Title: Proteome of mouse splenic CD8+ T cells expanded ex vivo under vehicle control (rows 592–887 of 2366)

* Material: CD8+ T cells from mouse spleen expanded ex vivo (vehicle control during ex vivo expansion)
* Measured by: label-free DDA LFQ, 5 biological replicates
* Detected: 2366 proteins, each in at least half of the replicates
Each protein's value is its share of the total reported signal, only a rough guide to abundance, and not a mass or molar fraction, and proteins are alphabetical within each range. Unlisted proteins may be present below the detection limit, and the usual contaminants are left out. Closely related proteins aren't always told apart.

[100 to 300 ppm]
* Aacs (Acetoacetyl-CoA synthetase)
* Abce1 (ATP-binding cassette sub-family E member 1)
* Acaa2 (3-ketoacyl-CoA thiolase, mitochondrial)
* Acat1 (Acetyl-CoA acetyltransferase, mitochondrial)
* Acat2 (Acetyl-CoA acetyltransferase, cytosolic)
* Acin1 (Apoptotic chromatin condensation inducer in the nucleus)
* Actl6a (Actin-like protein 6A)
* Actr1a (Alpha-centractin)
* Adss2 (Adenylosuccinate synthetase isozyme 2)
* Aimp1 (Aminoacyl tRNA synthase complex-interacting multifunctional protein 1)
* Aimp2 (Aminoacyl tRNA synthase complex-interacting multifunctional protein 2)
* Aip (AH receptor-interacting protein)
* Aldoc (Fructose-bisphosphate aldolase C)
* Anxa1 (Annexin A1)
* Anxa11 (Annexin A11)
* Anxa7 (Annexin A7)
* Ap2a2 (AP-2 complex subunit alpha-2)
* Apobec3 (DNA dC->dU-editing enzyme APOBEC-3)
* Arcn1 (Coatomer subunit delta)
* Arhgap1 (Rho GTPase-activating protein 1)
* Arhgap45 (Rho GTPase-activating protein 45)
* Asns (Asparagine synthetase [glutamine-hydrolyzing])
* Atp5f1c (ATP synthase F(1) complex subunit gamma, mitochondrial)
* Atp5f1d (ATP synthase F(1) complex subunit delta, mitochondrial)
* Atp5pb (ATP synthase peripheral stalk subunit b, mitochondrial)
* Atp5pd (ATP synthase peripheral stalk subunit d, mitochondrial)
* Atp5po (ATP synthase peripheral stalk subunit OSCP, mitochondrial)
* Atp6v1a (V-type proton ATPase catalytic subunit A)
* Atp6v1g1 (V-type proton ATPase subunit G 1)
* Bclaf1 (Bcl-2-associated transcription factor 1)
* Bin2 (Bridging integrator 2)
* Btf3 (Transcription factor BTF3)
* Cab39 (Calcium-binding protein 39)
* Capn1 (Calpain-1 catalytic subunit)
* Capns1 (Calpain small subunit 1)
* Cat (Catalase)
* Cbfb (Core-binding factor subunit beta)
* Cbx5 (Chromobox protein homolog 5)
* Ccar2 (Cell cycle and apoptosis regulator protein 2)
* Cdk6 (Cyclin-dependent kinase 6)
* Chmp4b (Charged multivesicular body protein 4b)
* Chordc1 (Cysteine and histidine-rich domain-containing protein 1)
* Cmpk1 (UMP-CMP kinase)
* Cnbp (CCHC-type zinc finger nucleic acid binding protein)
* Cnot1 (CCR4-NOT transcription complex subunit 1)
* Copa (Coatomer subunit alpha)
* Cope (Coatomer subunit epsilon)
* Coro1b (Coronin-1B)
* Coro7 (Coronin-7)
* Cox4i1 (Cytochrome c oxidase subunit 4 isoform 1, mitochondrial)
* Cox5b (Cytochrome c oxidase subunit 5B, mitochondrial)
* Cox6b1 (Cytochrome c oxidase subunit 6B1)
* Cpne1 (Copine-1)
* Cpsf3 (Cleavage and polyadenylation specificity factor subunit 3)
* Cpsf6 (Cleavage and polyadenylation specificity factor subunit 6)
* Csde1 (Cold shock domain-containing protein E1)
* Csnk2a1 (Casein kinase II subunit alpha)
* Csnk2b (Casein kinase II subunit beta)
* Cstb (Cystatin-B)
* Cstf2 (Cleavage stimulation factor subunit 2)
* Ctps1 (CTP synthase 1)
* Cyb5a (Cytochrome b5)
* Cycs (Cytochrome c, somatic)
* Cyfip2 (Cytoplasmic FMR1-interacting protein 2)
* Dbnl (Drebrin-like protein)
* Ddt (D-dopachrome decarboxylase)
* Ddx19a (ATP-dependent RNA helicase DDX19A)
* Ddx21 (Nucleolar RNA helicase 2)
* Ddx46 (Probable ATP-dependent RNA helicase DDX46)
* Dek (Protein DEK)
* Dhfr (Dihydrofolate reductase)
* Dld (Dihydrolipoyl dehydrogenase, mitochondrial)
* Dnaja1 (DnaJ homolog subfamily A member 1)
* Dnaja2 (DnaJ homolog subfamily A member 2)
* Dnm1l (Dynamin-1-like protein)
* Dock2 (Dedicator of cytokinesis protein 2)
* Dpp3 (Dipeptidyl peptidase 3)
* Dynll2 (Dynein light chain 2, cytoplasmic)
* Eef1e1 (Eukaryotic translation elongation factor 1 epsilon-1)
* Eif2s2 (Eukaryotic translation initiation factor 2 subunit 2)
* Eif3d (Eukaryotic translation initiation factor 3 subunit D)
* Eif3g (Eukaryotic translation initiation factor 3 subunit G)
* Eif3j1/Eif3j2 (Eukaryotic translation initiation factor 3 subunit J-A)
* Eif3k (Eukaryotic translation initiation factor 3 subunit K)
* Eif4a2 (Eukaryotic initiation factor 4A-II)
* Eif4g2 (Eukaryotic translation initiation factor 4 gamma 2)
* Eif5b (Eukaryotic translation initiation factor 5B)
* Eif6 (Eukaryotic translation initiation factor 6)
* Elmo1 (Engulfment and cell motility protein 1)
* Elob (Elongin-B)
* Eloc (Elongin-C)
* Erp29 (Endoplasmic reticulum resident protein 29)
* Erp44 (Endoplasmic reticulum resident protein 44)
* Esyt1 (Extended synaptotagmin-1)
* Etfb (Electron transfer flavoprotein subunit beta)
* Evl (Ena/VASP-like protein)
* Fam107b (Protein FAM107B)
* Farsa (Phenylalanine--tRNA ligase alpha subunit)
* Fen1 (Flap endonuclease 1)
* Fh (Fumarate hydratase, mitochondrial)
* Fkbp5 (Peptidyl-prolyl cis-trans isomerase FKBP5)
* Fnbp1 (Formin-binding protein 1)
* Gbp7 (Guanylate-binding protein 7)
* Gcn1 (Stalled ribosome sensor GCN1)
* Glipr2 (Golgi-associated plant pathogenesis-related protein 1)
* Glo1 (Lactoylglutathione lyase)
* Glod4 (Glyoxalase domain-containing protein 4)
* Gls (Glutaminase kidney isoform, mitochondrial)
* Gmfb (Glia maturation factor beta)
* Gnb1 (Guanine nucleotide-binding protein G(I)/G(S)/G(T) subunit beta-1)
* Gpx1 (Glutathione peroxidase 1)
* Grb2 (Growth factor receptor-bound protein 2)
* Grhpr (Glyoxylate reductase/hydroxypyruvate reductase)
* Grpel1 (GrpE protein homolog 1, mitochondrial)
* Gsr (Glutathione reductase, mitochondrial)
* Gzme (Granzyme E)
* H1-4 (Histone H1.4)
* H1-5 (Histone H1.5)
* Hadha (Trifunctional enzyme subunit alpha, mitochondrial)
* Hk1 (Hexokinase-1)
* Hnrnpdl (Heterogeneous nuclear ribonucleoprotein D-like)
* Hnrnpul1 (Heterogeneous nuclear ribonucleoprotein U-like protein 1)
* Hsd17b10 (3-hydroxyacyl-CoA dehydrogenase type-2)
* Hspa14 (Heat shock 70 kDa protein 14)
* Hsph1 (Heat shock protein 105 kDa)
* Ide (Insulin-degrading enzyme)
* Idh3a (Isocitrate dehydrogenase [NAD] subunit alpha, mitochondrial)
* Ighm (Immunoglobulin heavy constant mu)
* Il16 (Pro-interleukin-16)
* Immt (MICOS complex subunit Mic60)
* Impa1 (Inositol monophosphatase 1)
* Impdh1 (Inosine-5'-monophosphate dehydrogenase 1)
* Jpt1 (Jupiter microtubule associated homolog 1)
* Kcnab2 (Voltage-gated potassium channel subunit beta-2)
* Kpna3 (Importin subunit alpha-4)
* Lap3 (Cytosol aminopeptidase)
* Larp1 (La-related protein 1)
* Lars1 (Leucine--tRNA ligase, cytoplasmic)
* Lasp1 (LIM and SH3 domain protein 1)
* Lck (Proto-oncogene tyrosine-protein kinase LCK)
* Lcp2 (Lymphocyte cytosolic protein 2)
* Lnpep (Leucyl-cystinyl aminopeptidase)
* Lonp1 (Lon protease homolog, mitochondrial)
* Lsm2 (U6 snRNA-associated Sm-like protein LSm2)
* Luc7l2 (Putative RNA-binding protein Luc7-like 2)
* Lypla2 (Acyl-protein thioesterase 2)
* Magoh (Protein mago nashi homolog)
* Manf (Mesencephalic astrocyte-derived neurotrophic factor)
* Map2k1 (Dual specificity mitogen-activated protein kinase kinase 1)
* Mbnl1 (Muscleblind-like protein 1)
* Memo1 (Protein MEMO1)
* Metap2 (Methionine aminopeptidase 2)
* Mical1 ([F-actin]-monooxygenase MICAL1)
* Mri1 (Methylthioribose-1-phosphate isomerase)
* Mrpl12 (Large ribosomal subunit protein bL12m)
* Msh6 (DNA mismatch repair protein Msh6)
* Mtap (S-methyl-5'-thioadenosine phosphorylase)
* Mtrex (Exosome RNA helicase MTR4)
* Myg1 (MYG1 exonuclease)
* Naa50 (N-alpha-acetyltransferase 50)
* Nans (N-acetylneuraminate-9-phosphate synthase)
* Napa (Alpha-soluble NSF attachment protein)
* Ncapd2 (Condensin complex subunit 1)
* Ncbp1 (Nuclear cap-binding protein subunit 1)
* Nedd8 (Ubiquitin-like protein NEDD8)
* Nfkb1 (Nuclear factor NF-kappa-B p105 subunit)
* Nherf1 (Na(+)/H(+) exchange regulatory cofactor NHE-RF1)
* Nme1 (Nucleoside diphosphate kinase A)
* Nmes1 (Normal mucosa of esophagus-specific gene 1 protein)
* Nolc1 (Nucleolar and coiled-body phosphoprotein 1)
* Npepps (Puromycin-sensitive aminopeptidase)
* Npm3 (Nucleoplasmin-3)
* Nsfl1c (NSFL1 cofactor p47)
* Nt5c (5'(3')-deoxyribonucleotidase, cytosolic type)
* Nucb1 (Nucleobindin-1)
* Nudt21 (Cleavage and polyadenylation specificity factor subunit 5)
* Nudt5 (ADP-sugar pyrophosphatase)
* Nup155 (Nuclear pore complex protein Nup155)
* Nup93 (Nuclear pore complex protein Nup93)
* Nup98 (Nuclear pore complex protein Nup98-Nup96)
* Nutf2 (Nuclear transport factor 2)
* Ogdh (2-oxoglutarate dehydrogenase complex component E1)
* Ogt (UDP-N-acetylglucosamine--peptide N-acetylglucosaminyltransferase 110 kDa subunit)
* Ola1 (Obg-like ATPase 1)
* Pafah1b1 (Platelet-activating factor acetylhydrolase IB subunit beta)
* Parvg (Gamma-parvin)
* Pdhb (Pyruvate dehydrogenase E1 component subunit beta, mitochondrial)
* Pdlim1 (PDZ and LIM domain protein 1)
* Pfdn6 (Prefoldin subunit 6)
* Pfkl (ATP-dependent 6-phosphofructokinase, liver type)
* Pnn (Pinin)
* Ppm1g (Protein phosphatase 1G)
* Ppp1r7 (Protein phosphatase 1 regulatory subunit 7)
* Ppp2r2a (Serine/threonine-protein phosphatase 2A 55 kDa regulatory subunit B alpha isoform)
* Prdx3 (Thioredoxin-dependent peroxide reductase, mitochondrial)
* Prkar1a (cAMP-dependent protein kinase type I-alpha regulatory subunit)
* Prkcsh (Glucosidase 2 subunit beta)
* Prpf40a (Pre-mRNA-processing factor 40 homolog A)
* Psmb10 (Proteasome subunit beta type-10)
* Psmb4 (Proteasome subunit beta type-4)
* Psmb6 (Proteasome subunit beta type-6)
* Psmb7 (Proteasome subunit beta type-7)
* Psmb9 (Proteasome subunit beta type-9)
* Psmd14 (26S proteasome non-ATPase regulatory subunit 14)
* Psmd3 (26S proteasome non-ATPase regulatory subunit 3)
* Psmd4 (26S proteasome non-ATPase regulatory subunit 4)
* Psme3 (Proteasome activator complex subunit 3)
* Ptpa (Serine/threonine-protein phosphatase 2A activator)
* Ptpn18 (Protein tyrosine phosphatase, non-receptor type 18)
* Pycard (Apoptosis-associated speck-like protein containing a CARD)
* Pygb (Glycogen phosphorylase, brain form)
* Qars1 (Glutamine--tRNA ligase)
* Rab11b/Rab11a (Ras-related protein Rab-11B)
* Rab1b (Ras-related protein Rab-1B)
* Rad23b (UV excision repair protein RAD23 homolog B)
* Raly (RNA-binding protein Raly)
* Rbm25 (RNA-binding protein 25)
* Rbm39 (RNA-binding protein 39)
* Rexo2 (Oligoribonuclease, mitochondrial)
* Rnf213 (E3 ubiquitin-protein ligase RNF213)
* Rpa2 (Replication protein A 32 kDa subunit)
* Rpl29 (Large ribosomal subunit protein eL29)
* Rpl34 (Large ribosomal subunit protein eL34)
* Rpl36a (Large ribosomal subunit protein eL42)
* Rpl37a (Large ribosomal subunit protein eL43)
* Rps29 (Small ribosomal subunit protein uS14)
* Rrm2 (Ribonucleoside-diphosphate reductase subunit M2)
* RTRAF (RNA transcription, translation and transport factor protein)
* S100a13 (Protein S100-A13)
* Sar1a (small monomeric GTPase)
* Sarnp (SAP domain-containing ribonucleoprotein)
* Sash3 (SAM and SH3 domain-containing protein 3)
* Satb1 (DNA-binding protein SATB1)
* Scp2 (Sterol carrier protein 2)
* Sec23b (Protein transport protein Sec23B)
* Sec31a (Protein transport protein Sec31A)
* Sf1 (Splicing factor 1)
* Sf3b1 (Splicing factor 3B subunit 1)
* Sgta (Small glutamine-rich tetratricopeptide repeat-containing protein alpha)
* Sh3bp1 (SH3 domain-binding protein 1)
* Sh3kbp1 (SH3 domain-containing kinase-binding protein 1)
* Skp1 (S-phase kinase-associated protein 1)
* Slc25a12 (Electrogenic aspartate/glutamate antiporter SLC25A12, mitochondrial)
* Slc25a4 (ADP/ATP translocase 1)
* Smchd1 (Structural maintenance of chromosomes flexible hinge domain-containing protein 1)
* Smu1 (WD40 repeat-containing protein SMU1)
* Snrnp40 (U5 small nuclear ribonucleoprotein 40 kDa protein)
* Snrnp70 (U1 small nuclear ribonucleoprotein 70 kDa)
* Snrpa (U1 small nuclear ribonucleoprotein A)
* Snrpa1 (U2 small nuclear ribonucleoprotein A')
* Snrpd1 (Small nuclear ribonucleoprotein Sm D1)
* Snrpd3 (Small nuclear ribonucleoprotein Sm D3)
* Snrpe (Small nuclear ribonucleoprotein E)
* Snrpf (Small nuclear ribonucleoprotein F)
* Snx1 (Sorting nexin-1)
* Snx2 (Sorting nexin-2)
* Snx5 (Sorting nexin-5)
* Sp100 (Nuclear autoantigen Sp-100)
* Sri (Sorcin)
* Srp72 (Signal recognition particle subunit SRP72)
* Srpk1 (SRSF protein kinase 1)
* Srrt (Serrate RNA effector molecule homolog)
* Srsf10 (Serine/arginine-rich splicing factor 10)
* Srsf5 (Serine/arginine-rich splicing factor 5)
* Stat3 (Signal transducer and activator of transcription 3)
* Stk24 (Serine/threonine-protein kinase 24)
* Stk4 (Serine/threonine-protein kinase 4)
* Sugt1 (Protein SGT1 homolog)
* Sumo2/Sumo3 (Small ubiquitin-related modifier 2)
* Supt5h (Transcription elongation factor SPT5)
* Tbl3 (Transducin beta-like protein 3)
* Tcof1 (Treacle protein)
* Tes (Testin)
* Thrap3 (Thyroid hormone receptor-associated protein 3)
* Tmod3 (Tropomodulin-3)
* Tra2b (Transformer-2 protein homolog beta)
* Trap1 (Heat shock protein 75 kDa, mitochondrial)
* Ttll12 (Tubulin--tyrosine ligase-like protein 12)
* Tuba4a (Tubulin alpha-4A chain)
* Tubb6 (Tubulin beta-6 chain)
* Tufm (Elongation factor Tu, mitochondrial)
* Twf2 (Twinfilin-2)
* Txnrd1 (Thioredoxin reductase 1, cytoplasmic)
* U2af2 (Splicing factor U2AF 65 kDa subunit)
* Ube2d3/Ube2d2 (Ubiquitin-conjugating enzyme E2 D3)
* Ube2m (NEDD8-conjugating enzyme Ubc12)
* Ube2v1 (Ubiquitin-conjugating enzyme E2 variant 1)
* Uchl3/Uchl4 (Ubiquitin carboxyl-terminal hydrolase isozyme L3)
* Uchl5 (Ubiquitin carboxyl-terminal hydrolase isozyme L5)
* Uggt1 (UDP-glucose:glycoprotein glucosyltransferase 1)
* Uqcrc2 (Cytochrome b-c1 complex subunit 2, mitochondrial)
* Usp7 (Ubiquitin carboxyl-terminal hydrolase 7)
* Vps4b (Vacuolar protein sorting-associated protein 4B)
* Was (Actin nucleation-promoting factor WAS)
* Wdr77 (Methylosome protein WDR77)
* Xpnpep1 (Xaa-Pro aminopeptidase 1)